AAK1 co-immunoprecipitation from human hTERT-RPE1 cells: wild-type versus AAK1 knockout (rows 1–343 of 687)

AAK1 is a serine/threonine kinase of the Numb-associated kinase family, best known for phosphorylating the mu2 subunit of the AP2 adaptor complex during clathrin-mediated endocytosis. Endogenous AAK1 was immunoprecipitated with an anti-AAK1 antibody from wild-type human retinal pigment epithelial cells immortalized with hTERT. The same pull-down was done in CRISPR-generated AAK1 knockout cells, a pool of validated clones, which controls for proteins that bind the antibody or beads regardless of AAK1. The interactors found here, including actin regulators, suggest that AAK1 has roles beyond endocytosis.

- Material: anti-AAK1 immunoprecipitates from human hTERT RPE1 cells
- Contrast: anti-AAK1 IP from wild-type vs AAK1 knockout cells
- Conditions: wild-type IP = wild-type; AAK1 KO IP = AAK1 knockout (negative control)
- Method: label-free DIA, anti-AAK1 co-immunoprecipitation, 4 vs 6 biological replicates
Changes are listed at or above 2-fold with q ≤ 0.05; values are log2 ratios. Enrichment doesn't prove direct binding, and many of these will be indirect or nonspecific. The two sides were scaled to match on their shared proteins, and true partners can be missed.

Of 3594 proteins tested, 687 were enriched.

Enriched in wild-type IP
Gene,Log2 ratio,Same direction in,q
AAK1,+7.4,4/4,8e-08
LRRC8A,+7.2,4/4,8e-08
LRRC8C,+5.8,4/4,6e-06
LRRC8E,+5.7,4/4,9e-08
DBNL,+5.7,4/4,3e-09
RASAL2,+5.4,4/4,6e-08
MORC3,+5.4,4/4,2e-07
AP2A2,+5.4,4/4,2e-05
XRCC6,+5.0,4/4,1e-06
AP2A1,+5.0,4/4,2e-05
AP2S1,+4.8,4/4,1e-05
RALBP1,+4.7,4/4,6e-06
XRCC5,+4.7,4/4,1e-06
CELSR1,+4.7,4/4,2e-05
CORO6,+4.7,4/4,0.0002
AP2B1,+4.6,4/4,2e-05
LIMA1,+4.6,4/4,3e-07
SSH1,+4.4,4/4,1e-06
NEXN,+4.3,4/4,4e-07
PURA,+4.3,4/4,6e-06
WRN,+4.2,4/4,9e-07
AP2M1,+4.2,4/4,5e-05
REPS1,+4.1,4/4,7e-06
PPP1CC/PPP1CA/PPP1CB,+4.0,4/4,2e-06
DBN1,+4.0,4/4,1e-05
SART1,+4.0,4/4,2e-07
CFL2,+4.0,4/4,5e-07
SPICE1,+4.0,4/4,1e-05
RAB11FIP5,+4.0,4/4,2e-07
ACTA1,+3.9,4/4,9e-06
ACTG2/ACTA1,+3.9,4/4,1e-05
ABLIM1,+3.8,4/4,6e-05
MYO18A,+3.8,4/4,1e-05
MYO10,+3.7,4/4,8e-06
CORO1B,+3.7,4/4,1e-06
SMARCB1,+3.7,4/4,8e-06
BIRC6,+3.7,4/4,2e-05
PLEKHG3,+3.6,4/4,4e-05
AK5,+3.6,4/4,2e-07
ADSS2,+3.6,4/4,7e-07
SMARCE1,+3.6,4/4,6e-05
PPP1CB,+3.6,4/4,2e-05
MYLK,+3.6,4/4,6e-06
PPP1CA,+3.5,4/4,0.0002
MYO6,+3.5,4/4,7e-05
CORO1C,+3.5,4/4,6e-07
EIF2B3,+3.5,4/4,1e-06
UACA,+3.5,4/4,1e-05
ARFGEF2/ARFGEF1,+3.4,4/4,0.0002
PPP1R9B,+3.4,4/4,4e-05
SNX9,+3.4,4/4,0.0001
TOP2B,+3.4,4/4,1e-06
PPP1R12A,+3.4,4/4,2e-05
LRCH1,+3.4,4/4,0.0001
BAIAP2L1,+3.3,4/4,0.001
SMARCC2,+3.3,4/4,7e-05
WDR1,+3.3,4/4,1e-06
ARPC5L,+3.3,4/4,3e-06
FLII,+3.3,4/4,6e-05
DOCK7,+3.3,4/4,3e-05
BDH1,+3.3,4/4,7e-05
SORBS2,+3.2,4/4,0.0006
ERRFI1,+3.2,4/4,0.0003
LZTR1,+3.2,4/4,6e-06
MAST4,+3.2,4/4,2e-05
PAXX,+3.2,4/4,0.0002
ACTR2,+3.2,4/4,1e-05
LIMCH1,+3.2,4/4,0.0004
SDC4,+3.2,4/4,6e-06
LRCH3,+3.1,4/4,0.0001
CAPZA2,+3.1,4/4,1e-05
CYBRD1,+3.1,4/4,5e-05
LRCH2,+3.1,4/4,0.0009
GNG12,+3.1,4/4,0.0001
MYO3B,+3.1,2/2,0.0006
MME,+3.1,4/4,8e-05
PPP1R12C,+3.1,4/4,6e-06
MYL6B,+3.1,4/4,9e-05
C1orf226,+3.1,4/4,0.01
SNX18,+3.1,4/4,0.0003
TRIOBP,+3.1,4/4,6e-06
DAPK1,+3.0,4/4,5e-05
DOCK8/DOCK7,+3.0,4/4,0.0001
CAPZA1,+3.0,4/4,4e-05
PIK3C2A,+3.0,4/4,0.0009
ARPC3,+3.0,4/4,1e-05
GNAI2,+3.0,4/4,9e-05
AFF4,+3.0,4/4,0.0008
KIAA1671,+3.0,4/4,0.0002
CNOT9,+3.0,2/2,0.007
FXR1,+3.0,4/4,5e-05
MYH10,+2.9,4/4,0.0005
PURB,+2.9,4/4,4e-05
GJA1,+2.9,4/4,0.0006
PLEKHA6,+2.9,4/4,0.0004
CACNA2D1,+2.9,4/4,0.0003
SHROOM3,+2.9,4/4,4e-05
RAI14,+2.9,4/4,3e-05
TJP1,+2.9,4/4,5e-05
TMOD3,+2.9,4/4,0.0001
MPRIP,+2.9,4/4,4e-05
FRYL,+2.9,4/4,4e-06
GNAI1,+2.9,4/4,0.0002
ARPC5,+2.9,4/4,0.0001
FXR2,+2.9,4/4,4e-06
TWF1,+2.9,4/4,1e-05
PAWR,+2.8,4/4,9e-06
CLINT1,+2.8,4/4,0.002
EIF2B2,+2.8,4/4,3e-05
SMARCA2,+2.8,4/4,0.0003
OSBPL8,+2.8,4/4,3e-05
SDCBP,+2.8,4/4,0.0002
DAB2,+2.8,4/4,0.002
ACTR3,+2.8,4/4,2e-05
TRIM37,+2.8,4/4,0.003
LACTB,+2.8,4/4,0.0002
TMOD2,+2.8,4/4,9e-05
CASK,+2.8,4/4,1e-05
ATP6V0A1,+2.8,4/4,0.0009
SMARCA4,+2.7,4/4,0.002
ARPC1A,+2.7,4/4,2e-05
FCHO2,+2.7,4/4,0.002
OCC1,+2.7,4/4,0.0005
MYO5C,+2.7,4/4,0.0003
EIF2B5,+2.7,4/4,0.0001
CAPZB,+2.7,4/4,4e-05
CLTC,+2.7,4/4,0.001
MYO5A,+2.7,4/4,0.0001
MYL9,+2.7,4/4,0.0005
SVIL,+2.7,4/4,6e-05
BMP2K,+2.7,4/4,0.0009
DES,+2.7,3/3,0.01
FMR1,+2.7,4/4,5e-06
GPC1,+2.7,4/4,0.0009
MYO1C,+2.7,4/4,7e-05
IGF2BP3,+2.7,4/4,1e-05
CFL1,+2.7,4/4,3e-06
SYNPO,+2.7,4/4,0.001
RPLP1/RPLP2,+2.7,4/4,0.0007
SPECC1L,+2.7,4/4,0.001
TWF2,+2.6,4/4,7e-05
PLAT,+2.6,4/4,1e-06
THY1,+2.6,4/4,0.0009
BASP1,+2.6,4/4,0.0002
ARPC2,+2.6,4/4,3e-05
CCNY,+2.6,4/4,0.0006
PPFIBP1,+2.6,4/4,1e-06
GNB2,+2.6,4/4,0.0003
ARPC1B,+2.6,4/4,4e-05
SERPINE1,+2.6,4/4,1e-05
SEC16A,+2.6,4/4,0.001
DDX41,+2.6,4/4,7e-06
FN1,+2.6,4/4,1e-05
LRRFIP2,+2.6,4/4,0.0003
ACTL6A,+2.5,4/4,0.0007
ACTB/ACTG1,+2.5,4/4,5e-05
MOXD1,+2.5,4/4,0.0005
ARPC4,+2.5,4/4,7e-05
AIDA,+2.5,3/3,0.02
ARFGEF1,+2.5,4/4,0.0005
EIF2B4,+2.5,4/4,1e-05
UBTD1,+2.5,4/4,0.0003
SDC2,+2.5,4/4,0.001
TOM1L2,+2.5,4/4,0.0006
PICALM,+2.5,4/4,0.0003
ISG15,+2.5,4/4,0.0003
DENND2B,+2.5,4/4,0.0002
MOV10,+2.5,4/4,1e-05
NUMB,+2.5,4/4,0.0002
ABLIM3,+2.5,4/4,0.001
TNRC6B,+2.5,4/4,0.001
CARD10,+2.5,4/4,0.001
EXOC2,+2.4,4/4,1e-05
GLG1,+2.4,4/4,1e-05
YES1,+2.4,4/4,0.0001
DENND1A,+2.4,4/4,0.001
ZCCHC3,+2.4,4/4,0.001
DLG5,+2.4,4/4,5e-05
MSL1,+2.4,4/4,0.002
OSBPL9,+2.4,4/4,0.0006
MYO1F/MYO1E,+2.4,4/4,0.0003
CLTB,+2.4,4/4,0.01
TOM1,+2.4,4/4,0.0002
EPS15,+2.4,4/4,0.02
TPM2,+2.4,4/4,0.001
SPIRE1,+2.4,4/4,6e-05
PLAU,+2.3,4/4,0.0001
TMX4,+2.3,3/3,0.004
UGCG,+2.3,4/4,0.0002
NT5E,+2.3,4/4,0.0009
MICAL3,+2.3,4/4,0.0005
BCLAF1,+2.3,4/4,0.007
G3BP1,+2.3,4/4,5e-06
ZFP36L1,+2.3,4/4,0.0001
SSH2,+2.3,4/4,1e-05
ERH,+2.3,4/4,0.009
MYO1E,+2.3,4/4,0.0007
CCAR2,+2.3,4/4,1e-05
RPA2,+2.3,4/4,0.0002
RPL5,+2.3,4/4,0.0002
GAK,+2.3,4/4,3e-05
GNB1,+2.3,4/4,0.002
GNAI3,+2.3,4/4,0.0004
G3BP2,+2.3,4/4,3e-05
HADHA,+2.3,4/4,5e-05
LRP1,+2.3,4/4,0.0002
SYNJ1,+2.3,4/4,0.0003
GPC6,+2.3,4/4,0.001
RP2,+2.3,4/4,0.001
AGO2,+2.3,4/4,0.002
CCP110,+2.3,4/4,0.002
UPF1,+2.3,4/4,7e-06
CEP170B,+2.2,4/4,6e-06
ADD1,+2.2,4/4,0.01
CNOT6L,+2.2,4/4,0.004
CEP97,+2.2,4/4,0.0001
MED15,+2.2,4/4,0.005
LYN,+2.2,4/4,0.0001
CORO2B,+2.2,4/4,0.0001
RGS20,+2.2,4/4,0.001
SS18,+2.2,4/4,0.008
MLPH,+2.2,4/4,3e-05
FLOT1,+2.2,4/4,0.001
FLOT2,+2.2,4/4,0.002
TRA2A,+2.2,4/4,8e-05
GULP1,+2.2,4/4,0.002
EXOC3,+2.2,4/4,0.002
ITSN2,+2.2,4/4,0.0006
PRKRA,+2.2,4/4,0.0009
NOS1AP,+2.2,4/4,0.0008
MYO1D,+2.2,4/4,0.001
THRAP3,+2.2,4/4,0.009
DHX30,+2.2,4/4,3e-05
UNC45A,+2.2,4/4,0.0004
CD59,+2.2,4/4,0.0009
LIG3,+2.1,4/4,0.002
DLST,+2.1,4/4,7e-05
EPS15L1,+2.1,4/4,0.001
IGF2BP2,+2.1,4/4,0.0007
ABCD3,+2.1,4/4,7e-06
SRC,+2.1,4/4,0.002
PEAK1,+2.1,4/4,0.002
FARP2,+2.1,4/4,0.003
CLTA,+2.1,4/4,0.007
CIBAR1,+2.1,4/4,0.01
RGS19,+2.1,4/4,0.001
ACTN4,+2.1,4/4,0.0007
RAB27B,+2.1,4/4,0.0009
NKAP,+2.1,4/4,0.001
RPL15,+2.1,4/4,6e-05
NEDD4/NEDD4L,+2.1,4/4,0.002
GNB4,+2.1,4/4,0.0003
HNRNPUL1,+2.1,4/4,4e-05
EIF2AK4,+2.0,3/3,0.001
HADHB,+2.0,4/4,8e-06
P4HA2,+2.0,4/4,0.0003
SEC13,+2.0,4/4,0.0004
MAGI1,+2.0,4/4,0.0004
SNX33,+2.0,4/4,0.002
EXOC1,+2.0,4/4,0.0001
STAU2,+2.0,4/4,0.0005
YBX1,+2.0,4/4,2e-05
SEMA7A,+2.0,4/4,0.006
PPP1R9A,+2.0,4/4,0.001
AGRN,+2.0,4/4,0.001
DHX29,+2.0,4/4,0.0002
SERBP1,+2.0,4/4,3e-05
OGDH,+2.0,4/4,5e-05
TPM4,+2.0,4/4,0.004
TPM3,+2.0,4/4,0.001
HSPD1,+2.0,4/4,2e-05
FAM98A,+2.0,4/4,3e-05
RPL12,+2.0,4/4,2e-05
ARHGEF17,+2.0,4/4,0.0001
RGS17,+2.0,4/4,0.005
STAU1,+2.0,4/4,6e-05
ITPR3,+2.0,4/4,7e-05
PPP1R12B,+2.0,4/4,0.0003
GNAS,+2.0,4/4,0.0001
ATP6V0D1,+2.0,4/4,0.009
RPS21,+2.0,4/4,9e-06
CUEDC1,+2.0,4/4,0.006
EFR3A,+2.0,4/4,0.0002
RPL4,+2.0,4/4,0.0001
MYCBP2,+2.0,4/4,5e-05
LAMTOR2,+2.0,4/4,0.0003
KANK2,+1.9,4/4,0.0001
DDR2,+1.9,4/4,0.004
RPA3,+1.9,4/4,0.0002
SPTAN1,+1.9,4/4,0.008
RP9,+1.9,4/4,0.01
ITPRID2,+1.9,4/4,0.001
WTIP,+1.9,4/4,0.03
NID2,+1.9,4/4,0.01
RPS12,+1.9,4/4,5e-05
BCR,+1.9,4/4,0.0002
RPSA,+1.9,4/4,3e-05
IGF2BP1,+1.9,4/4,0.0003
CALCOCO1,+1.9,4/4,0.002
NDE1,+1.9,4/4,0.0006
PABPC4,+1.9,4/4,0.0001
OSBPL11,+1.9,4/4,0.004
RACK1,+1.9,4/4,0.0001
STK3,+1.9,4/4,0.001
JMY,+1.9,4/4,0.005
SRRM1,+1.9,4/4,0.0007
TOLLIP,+1.9,4/4,0.0009
MYL12B/MYL12A,+1.9,4/4,0.003

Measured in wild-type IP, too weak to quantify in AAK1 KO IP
Gene name,Replicates detected
PANX1,4/4
REPS2,4/4
LRRC8D,4/4
RFX1,4/4
RALGAPA1,4/4
TRIM36,4/4
FZD6,4/4
PAN3,4/4
HOMEZ,4/4
PAN2,4/4
KCTD16,4/4
ARID1B,4/4
SNX29,4/4
ANKS3,4/4
SMARCD3,4/4
ASB8,4/4
ARHGAP6,4/4
SPRYD3,4/4
MFGE8,4/4
MCTP1,4/4
RGMB,4/4
ATP6V1C1,4/4
SMARCD2,4/4
SYNPO2,4/4
ABCG2,4/4
TFE3,4/4
GFOD2,4/4
APC,4/4
RABGEF1,4/4
GFOD1,4/4
GNAZ,4/4
ELL2,4/4
HMBOX1,4/4
MLLT3,4/4
PER1,4/4

All four AP2 core subunits (alpha, as the AP2A1 and AP2A2 isoforms, plus AP2B1, AP2M1 and AP2S1) co-purify with AAK1, matching its established role at clathrin-coated pits. Also prominent are the LRRC8A, C, D and E subunits of the volume-regulated anion channel, and several actin regulators such as drebrin, drebrin-like protein, cofilin-2, Slingshot-1 and LIMA1. Enrichment here reflects co-purification with AAK1 from lysate, so some partners, such as the nuclear Ku proteins XRCC5 and XRCC6, may associate only after lysis and need not interact with AAK1 directly.